## Gallus gallus TAGLN3 – Transgelin

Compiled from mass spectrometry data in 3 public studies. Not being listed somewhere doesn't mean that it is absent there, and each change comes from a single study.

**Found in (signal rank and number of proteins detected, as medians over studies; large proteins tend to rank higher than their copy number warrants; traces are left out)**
• brain; no. 740 of 6300 (1 study)
• embryonic fibroblasts; no. 1500 of 2300 (1 study)
• bursa of Fabricius (Gallus gallus with Reticuloendotheliosis virus); no. 2500 of 5600 (1 study)